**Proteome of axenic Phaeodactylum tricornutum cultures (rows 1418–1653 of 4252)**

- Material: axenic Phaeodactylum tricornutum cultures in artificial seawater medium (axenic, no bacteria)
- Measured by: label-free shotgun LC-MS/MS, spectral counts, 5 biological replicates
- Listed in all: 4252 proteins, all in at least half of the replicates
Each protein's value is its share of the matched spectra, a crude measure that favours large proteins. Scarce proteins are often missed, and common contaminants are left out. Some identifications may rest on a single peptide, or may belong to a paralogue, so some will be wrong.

| gene or accession | description | amount (%) |
| --- | --- | --- |
| Phatr3_J46285.p1 | Predicted protein {ECO:0000313 | 0.019 |
| Phatr3_J14735.p1 | Predicted protein {ECO:0000313 | 0.019 |
| Phatr3_J45016.p1 | Predicted protein {ECO:0000313 | 0.019 |
| Phatr3_J45995.p1 | Predicted protein {ECO:0000313 | 0.019 |
| Phatr3_J13150.p1 | Predicted protein {ECO:0000313 | 0.019 |
| Phatr3_J44091.p1 | Predicted protein {ECO:0000313 | 0.019 |
| Phatr3_J9199.p1 | Predicted protein {ECO:0000313 | 0.019 |
| Phatr3_J21829.p1 | Predicted protein {ECO:0000313 | 0.019 |
| Phatr3_EG01563.p1 |  | 0.019 |
| Phatr3_J22819.p1 | Predicted protein {ECO:0000313 | 0.019 |
| Phatr3_J46084.p1 | Predicted protein {ECO:0000313 | 0.019 |
| Phatr3_J29633.p1 |  | 0.019 |
| Phatr3_J12140.p1 | Predicted protein {ECO:0000313 | 0.019 |
| Phatr3_J47737.p1 | Predicted protein {ECO:0000313 | 0.019 |
| Phatr3_J23467.p1 | Dehydrogenase methylmalonate-semialdhyde dehydrogenase {ECO:0000313 | 0.019 |
| Phatr3_J29658.p1 | Predicted protein {ECO:0000313 | 0.019 |
| Phatr3_J13505.p1 | Predicted protein {ECO:0000313 | 0.019 |
| Phatr3_J48233.p1 | Predicted protein {ECO:0000313 | 0.019 |
| Phatr3_J16891.p1 | Predicted protein {ECO:0000313 | 0.019 |
| Phatr3_J28620.p1 | Predicted protein {ECO:0000313 | 0.019 |
| Phatr3_J54319.p1 | Predicted protein {ECO:0000313 | 0.019 |
| Phatr3_J16693.p1 | Predicted protein {ECO:0000313 | 0.018 |
| rpl21 | Large ribosomal subunit protein bL21c | 0.018 |
| Phatr3_J40988.p1 | Enyol-coa hydratase {ECO:0000313 | 0.018 |
| Phatr3_J36721.p1 |  | 0.018 |
| Phatr3_J23582.p1 | Predicted protein {ECO:0000313 | 0.018 |
| Phatr3_EG02177.p1 | Predicted protein {ECO:0000313 | 0.018 |
| Phatr3_J14427.p1 | Predicted protein {ECO:0000313 | 0.018 |
| Phatr3_J48947.p1 | Glycylpeptide N-tetradecanoyltransferase {ECO:0000256 | 0.018 |
| Phatr3_EG00619.p1 |  | 0.018 |
| Phatr3_J11373.p1 | Predicted protein {ECO:0000313 | 0.018 |
| GLRX1 | Glutaredoxin {ECO:0000313 | 0.018 |
| NAP | Nucleosome assembly protein {ECO:0000313 | 0.018 |
| Phatr3_J28833.p1 |  | 0.018 |
| ARL1 | Predicted protein {ECO:0000313 | 0.018 |
| Phatr3_J42758.p1 |  | 0.018 |
| Phatr3_J55177.p1 | Spermine/spermidine synthase {ECO:0000313 | 0.018 |
| rps11 | Small ribosomal subunit protein uS11c | 0.018 |
| Phatr3_J43081.p1 | Predicted protein {ECO:0000313 | 0.018 |
| Phatr3_J19413.p1 | Predicted protein {ECO:0000313 | 0.018 |
| Phatr3_J32202.p1 | Lysine--tRNA ligase {ECO:0000256 | 0.018 |
| Phatr3_J45990.p1 | Predicted protein {ECO:0000313 | 0.018 |
| Phatr3_J12155.p1 | Predicted protein {ECO:0000313 | 0.018 |
| Phatr3_J48436.p1 | Predicted protein {ECO:0000313 | 0.018 |
| Phatr3_J49876.p1 | Predicted protein {ECO:0000313 | 0.018 |
| Phatr3_J43302.p1 | Predicted protein {ECO:0000313 | 0.018 |
| Phatr3_J45227.p1 | Predicted protein {ECO:0000313 | 0.018 |
| Phatr3_J7988.p1 | Predicted protein {ECO:0000313 | 0.018 |
| YP_874364.1 | hypothetical protein PhtrCp007 (chloroplast) | 0.018 |
| Phatr3_J47804.p1 | Predicted protein {ECO:0000313 | 0.018 |
| Phatr3_J44485.p1 | Predicted protein {ECO:0000313 | 0.018 |
| Phatr3_J43856.p1 | Predicted protein {ECO:0000313 | 0.018 |
| Phatr3_J42998.p1 |  | 0.018 |
| Phatr3_J43801.p1 |  | 0.018 |
| Phatr3_J12031.p1 | Predicted protein {ECO:0000313 | 0.018 |
| Phatr3_J30898.p1 |  | 0.018 |
| Phatr3_J27719.p1 | Predicted protein {ECO:0000313 | 0.018 |
| Phatr3_J46636.p1 | Predicted protein {ECO:0000313 | 0.018 |
| L-SD | L-serine ammonia-lyase {ECO:0000313 | 0.018 |
| Phatr3_J26363.p1 | Predicted protein {ECO:0000313 | 0.018 |
| Phatr3_J48730.p1 | Predicted protein {ECO:0000313 | 0.018 |
| Phatr3_J45008.p1 | Predicted protein {ECO:0000313 | 0.018 |
| Phatr3_J41645.p1 | Predicted protein {ECO:0000313 | 0.018 |
| Phatr3_J35876.p1 | Predicted protein {ECO:0000313 | 0.018 |
| Phatr3_J47099.p1 | Predicted protein {ECO:0000313 | 0.018 |
| Phatr3_EG02271.p1 | Predicted protein {ECO:0000313 | 0.018 |
| Phatr3_J54365.p1 | Predicted protein {ECO:0000313 | 0.018 |
| Phatr3_EG01030.p1 |  | 0.018 |
| Phatr3_J11883.p1 |  | 0.018 |
| Phatr3_J46550.p1 | Predicted protein {ECO:0000313 | 0.018 |
| Phatr3_J34898.p1 | Predicted protein {ECO:0000313 | 0.018 |
| Phatr3_J41928.p1 | Ubiquitin carboxyl-terminal hydrolase {ECO:0000256 | 0.018 |
| Phatr3_J14990.p1 | Predicted protein {ECO:0000313 | 0.018 |
| Phatr3_J46662.p1 | Predicted protein {ECO:0000313 | 0.018 |
| Phatr3_EG02306.p1 | Predicted protein {ECO:0000313 | 0.018 |
| Phatr3_J45335.p1 | Predicted protein {ECO:0000313 | 0.018 |
| Phatr3_J1874.p1 | Predicted protein {ECO:0000313 | 0.017 |
| Phatr3_J21667.p1 | Predicted protein {ECO:0000313 | 0.017 |
| Phatr3_J43322.p1 | Predicted protein {ECO:0000313 | 0.017 |
| Phatr3_J35513.p1 | Predicted protein {ECO:0000313 | 0.017 |
| Phatr3_EG00707.p1 |  | 0.017 |
| rpl23 | Large ribosomal subunit protein uL23c | 0.017 |
| Phatr3_J43840.p1 | Predicted protein {ECO:0000313 | 0.017 |
| Phatr3_J48085.p1 | Predicted protein {ECO:0000313 | 0.017 |
| Phatr3_J38175.p1 |  | 0.017 |
| Phatr3_J35378.p1 | Predicted protein {ECO:0000313 | 0.017 |
| Phatr3_J34815.p1 | Predicted protein {ECO:0000313 | 0.017 |
| Phatr3_J47327.p1 | Predicted protein {ECO:0000313 | 0.017 |
| Phatr3_J12808.p1 | Amine oxidase {ECO:0000256 | 0.017 |
| Phatr3_J16608.p1 | Predicted protein {ECO:0000313 | 0.017 |
| Phatr3_J42891.p1 | Predicted protein {ECO:0000313 | 0.017 |
| Phatr3_J25876.p1 |  | 0.017 |
| Phatr3_EG02390.p1 | Predicted protein {ECO:0000313 | 0.017 |
| Phatr3_J14646.p1 | Predicted protein {ECO:0000313 | 0.017 |
| Phatr3_J20007.p1 | Proteasome subunit beta type {ECO:0000256 | 0.017 |
| Phatr3_J26948.p1 | Predicted protein {ECO:0000313 | 0.017 |
| Phatr3_J43154.p1 | Predicted protein {ECO:0000313 | 0.017 |
| Phatr3_J4025.p1 | Predicted protein {ECO:0000313 | 0.017 |
| Phatr3_J49081.p1 | Predicted protein {ECO:0000313 | 0.017 |
| Phatr3_J41016.p1 | Predicted protein {ECO:0000313 | 0.017 |
| Phatr3_EG02577.p1 |  | 0.017 |
| Phatr3_J46726.p1 | Predicted protein {ECO:0000313 | 0.017 |
| Phatr3_J11288.p1 | Predicted protein {ECO:0000313 | 0.017 |
| Phatr3_J17362.p1 | Predicted protein {ECO:0000313 | 0.017 |
| Phatr3_J49710.p1 | Predicted protein {ECO:0000313 | 0.017 |
| Phatr3_J45894.p1 | Predicted protein {ECO:0000313 | 0.017 |
| Phatr3_J43671.p1 | Predicted protein {ECO:0000313 | 0.017 |
| Phatr3_J42981.p1 | Predicted protein {ECO:0000313 | 0.017 |
| Phatr3_J32471.p1 | Predicted protein {ECO:0000313 | 0.017 |
| Phatr3_EG02137.p1 |  | 0.017 |
| Phatr3_EG00797.p1 |  | 0.017 |
| Phatr3_J43976.p1 | Predicted protein {ECO:0000313 | 0.017 |
| Phatr3_EG02326.p1 | Predicted protein {ECO:0000313 | 0.017 |
| SUBI | Ubiquitin-like protein {ECO:0000313 | 0.017 |
| Phatr3_EG02134.p1 | Predicted protein {ECO:0000313 | 0.017 |
| Phatr3_J46304.p1 | Predicted protein {ECO:0000313 | 0.017 |
| NTT3 | Nucleotide transporter 3 {ECO:0000313 | 0.017 |
| Phatr3_J50006.p1 | Predicted protein {ECO:0000313 | 0.017 |
| ZEP1 | Zeaxanthin epoxidase {ECO:0000313 | 0.017 |
| Phatr3_J3140.p1 | Predicted protein {ECO:0000313 | 0.017 |
| Phatr3_J48694.p1 | Homoserine dehydrogenase {ECO:0000256 | 0.017 |
| Phatr3_draftJ1638.p1 | Predicted protein {ECO:0000313 | 0.017 |
| Phatr3_J43983.p1 | Predicted protein {ECO:0000313 | 0.017 |
| Phatr3_J50914.p1 | Predicted protein {ECO:0000313 | 0.017 |
| Phatr3_J49212.p1 | Predicted protein {ECO:0000313 | 0.017 |
| Phatr3_J21789.p1 | T-complex protein 1 subunit gamma {ECO:0000256 | 0.017 |
| Phatr3_J36081.p1 | Predicted protein {ECO:0000313 | 0.017 |
| Phatr3_J9601.p1 | Protein of f-actin capping protein {ECO:0000313 | 0.017 |
| Phatr3_J29011.p1 | Predicted protein {ECO:0000313 | 0.017 |
| Phatr3_EG00870.p1 |  | 0.017 |
| Phatr3_J18911.p1 | Aspartate--ammonia ligase {ECO:0000313 | 0.017 |
| Phatr3_J47491.p1 |  | 0.017 |
| GOS | Predicted protein {ECO:0000313 | 0.017 |
| Phatr3_EG00171.p1 |  | 0.017 |
| Phatr3_J44894.p1 | Predicted protein {ECO:0000313 | 0.017 |
| rpl24 | Large ribosomal subunit protein uL24c | 0.017 |
| Phatr3_J49838.p1 | Predicted protein {ECO:0000313 | 0.017 |
| Phatr3_J14191.p1 | Predicted protein {ECO:0000313 | 0.017 |
| Phatr3_J47496.p1 | Predicted protein {ECO:0000313 | 0.016 |
| Phatr3_J16982.p1 | Predicted protein {ECO:0000313 | 0.016 |
| Phatr3_J40368.p1 | Predicted protein {ECO:0000313 | 0.016 |
| MS | Malate synthase {ECO:0000256 | 0.016 |
| Phatr3_J49604.p1 | Predicted protein {ECO:0000313 | 0.016 |
| Phatr3_J44050.p1 | Predicted protein {ECO:0000313 | 0.016 |
| Phatr3_J48087.p1 | Predicted protein {ECO:0000313 | 0.016 |
| Phatr3_J42501.p1 | Predicted protein {ECO:0000313 | 0.016 |
| Phatr3_J30810.p1 | Predicted protein {ECO:0000313 | 0.016 |
| Phatr3_J13789.p1 | GTP:AMP phosphotransferase, mitochondrial {ECO:0000256 | 0.016 |
| Phatr3_J14769.p1 | Predicted protein {ECO:0000313 | 0.016 |
| Phatr3_J50120.p1 | Predicted protein {ECO:0000313 | 0.016 |
| Phatr3_J42276.p1 | Predicted protein {ECO:0000313 | 0.016 |
| Phatr3_J27762.p1 |  | 0.016 |
| PF2K1 | Bifunctional 6-phosphofructo-2-kinase {ECO:0000313 | 0.016 |
| Phatr3_J49673.p1 | Predicted protein {ECO:0000313 | 0.016 |
| Phatr3_J37283.p1 | Predicted protein {ECO:0000313 | 0.016 |
| rpl27 | Large ribosomal subunit protein bL27c | 0.016 |
| Phatr3_J16606.p1 | Predicted protein {ECO:0000313 | 0.016 |
| Phatr3_J27240.p1 |  | 0.016 |
| Phatr3_J45385.p1 | Predicted protein {ECO:0000313 | 0.016 |
| ATPASE2-3A | P3A, P type ATPase {ECO:0000313 | 0.016 |
| Phatr3_J46046.p1 | Predicted protein {ECO:0000313 | 0.016 |
| Phatr3_J8686.p1 | 40S ribosomal protein S12 {ECO:0000256 | 0.016 |
| Phatr3_J22803.p1 |  | 0.016 |
| Phatr3_J42574.p1 | Predicted protein {ECO:0000313 | 0.016 |
| Phatr3_J50388.p1 | Predicted protein {ECO:0000313 | 0.016 |
| Phatr3_J40658.p1 | Predicted protein {ECO:0000313 | 0.016 |
| Phatr3_J39940.p1 | Predicted protein {ECO:0000313 | 0.016 |
| CAM1 | Calmoduline {ECO:0000313 | 0.016 |
| Phatr3_J52619.p1 | Purine permease {ECO:0000313 | 0.016 |
| Phatr3_EG02456.p1 | Serine/threonine-protein phosphatase {ECO:0000256 | 0.016 |
| Phatr3_J49401.p1 | Predicted protein {ECO:0000313 | 0.016 |
| Phatr3_J15777.p1 | Ferredoxin--NADP reductase {ECO:0000256 | 0.016 |
| Phatr3_J53939.p1 | Proteasome alpha 1 subunit {ECO:0000313 | 0.016 |
| Phatr3_J42457.p1 | Predicted protein {ECO:0000313 | 0.016 |
| Phatr3_J50545.p1 | Predicted protein {ECO:0000313 | 0.016 |
| Phatr3_J49270.p1 | Predicted protein {ECO:0000313 | 0.016 |
| Phatr3_J11652.p1 | Translation initiation factor IF-3 {ECO:0000256 | 0.016 |
| Phatr3_draftJ719.p1 | Predicted protein {ECO:0000313 | 0.016 |
| Phatr3_EG01670.p1 |  | 0.016 |
| Phatr3_J48316.p1 | Predicted protein {ECO:0000313 | 0.016 |
| Phatr3_J14412.p1 | Predicted protein {ECO:0000313 | 0.016 |
| Phatr3_EG02659.p1 | Predicted protein {ECO:0000313 | 0.016 |
| Phatr3_EG00615.p1 |  | 0.016 |
| Phatr3_J25420.p1 | Predicted protein {ECO:0000313 | 0.016 |
| Phatr3_J47393.p1 | Predicted protein {ECO:0000313 | 0.016 |
| Phatr3_J12544.p1 | Predicted protein {ECO:0000313 | 0.016 |
| Phatr3_J51460.p1 |  | 0.016 |
| Phatr3_J3527.p1 |  | 0.016 |
| Phatr3_J13107.p1 | Predicted protein {ECO:0000313 | 0.016 |
| Phatr3_J47783.p1 | Predicted protein {ECO:0000313 | 0.016 |
| Phatr3_J48625.p1 | Predicted protein {ECO:0000313 | 0.016 |
| Phatr3_J44139.p1 | Predicted protein {ECO:0000313 | 0.016 |
| Phatr3_J49119.p1 | Predicted protein {ECO:0000313 | 0.016 |
| EIF6 | Eukaryotic translation initiation factor 6 {ECO:0000256 | 0.016 |
| AROB | 3-dehydroquinate synthase {ECO:0000313 | 0.016 |
| Phatr3_J48293.p1 | Predicted protein {ECO:0000313 | 0.016 |
| Phatr3_J48181.p1 | Predicted protein {ECO:0000313 | 0.016 |
| Phatr3_J44609.p1 | Predicted protein {ECO:0000313 | 0.016 |
| Phatr3_J37749.p1 | Predicted protein {ECO:0000313 | 0.016 |
| Phatr3_J16052.p1 | Predicted protein {ECO:0000313 | 0.016 |
| Phatr3_draftJ1649.p1 | Predicted protein {ECO:0000313 | 0.016 |
| Phatr3_J22027.p1 | Predicted protein {ECO:0000313 | 0.016 |
| Phatr3_J46897.p1 | Predicted protein {ECO:0000313 | 0.016 |
| Phatr3_J44831.p1 | Predicted protein {ECO:0000313 | 0.016 |
| Phatr3_EG02547.p1 | Predicted protein {ECO:0000313 | 0.016 |
| Phatr3_J11850.p1 |  | 0.016 |
| Phatr3_J33885.p1 | Predicted protein {ECO:0000313 | 0.016 |
| AP1MU | Predicted protein {ECO:0000313 | 0.016 |
| Phatr3_J16633.p1 | Predicted protein {ECO:0000313 | 0.016 |
| Phatr3_J16649.p1 | Predicted protein {ECO:0000313 | 0.016 |
| Phatr3_J8717.p1 | Serine hydroxymethyltransferase {ECO:0000256 | 0.015 |
| Phatr3_J43760.p1 | Predicted protein {ECO:0000313 | 0.015 |
| Phatr3_J45689.p1 | Predicted protein {ECO:0000313 | 0.015 |
| Phatr3_J43131.p1 | Predicted protein {ECO:0000313 | 0.015 |
| Phatr3_J50544.p1 | Predicted protein {ECO:0000313 | 0.015 |
| Phatr3_J16499.p1 | Predicted protein {ECO:0000313 | 0.015 |
| Phatr3_J50701.p1 | Predicted protein {ECO:0000313 | 0.015 |
| Phatr3_J46257.p1 | Predicted protein {ECO:0000313 | 0.015 |
| Phatr3_J42828.p1 | Predicted protein {ECO:0000313 | 0.015 |
| Phatr3_J49779.p1 | Predicted protein {ECO:0000313 | 0.015 |
| Phatr3_J46720.p1 | Predicted protein {ECO:0000313 | 0.015 |
| Phatr3_EG02268.p1 | Predicted protein {ECO:0000313 | 0.015 |
| Phatr3_J5873.p1 | Predicted protein {ECO:0000313 | 0.015 |
| Phatr3_J13313.p1 | Predicted protein {ECO:0000313 | 0.015 |
| Phatr3_EG00410.p1 |  | 0.015 |
| Phatr3_J45516.p1 | Predicted protein {ECO:0000313 | 0.015 |
| Phatr3_J49127.p1 | Predicted protein {ECO:0000313 | 0.015 |
| Phatr3_J36711.p1 |  | 0.015 |
| YP_874489.1 | hypothetical protein PhtrCp132 (chloroplast) | 0.015 |
| Phatr3_J46483.p1 | Predicted protein {ECO:0000313 | 0.015 |
| Phatr3_J47573.p1 | Predicted protein {ECO:0000313 | 0.015 |
| Phatr3_J42329.p1 | Predicted protein {ECO:0000313 | 0.015 |
| TDH | L-threonine ammonia-lyase {ECO:0000313 | 0.015 |
| Phatr3_draftJ1611.p1 |  | 0.015 |
| HSP40C | Chaperone, dnaj-like protein {ECO:0000313 | 0.015 |
| Phatr3_J44949.p1 | Predicted protein {ECO:0000313 | 0.015 |